HARS1 (Histidine--tRNA ligase, cytoplasmic), Canis lupus

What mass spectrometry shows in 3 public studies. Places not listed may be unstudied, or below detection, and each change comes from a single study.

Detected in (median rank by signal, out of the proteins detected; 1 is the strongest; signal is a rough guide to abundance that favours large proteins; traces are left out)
* SI-6 cells (Canis lupus familiaris with Influenza A virus)  #450 of 1300 (1 study)
* MDCK cells (Canis lupus familiaris with Influenza A virus)  #480 of 1300 (1 study)
* endothelial colony-forming cells  #1400 of 7200 (1 study)
* mammary tumor  #850 of 2000 (1 study)